HexCer 18:0;O2/24:2

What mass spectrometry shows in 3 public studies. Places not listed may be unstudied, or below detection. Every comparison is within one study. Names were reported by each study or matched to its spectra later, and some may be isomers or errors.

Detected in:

basal ganglia (Mus musculus): 2 studies
cerebellum (Mus musculus): 2 studies
medulla (Mus musculus): 2 studies
midbrain (Mus musculus): 2 studies
pons (Mus musculus): 2 studies
thalamus (Mus musculus): 2 studies
cerebral cortex (Mus musculus): 1 study
hippocampus (Mus musculus): 1 study
hypothalamus (Mus musculus): 1 study
olfactory bulb (Mus musculus): 1 study
liver (Mus musculus): 1 study
liver tumor (Mus musculus): 1 study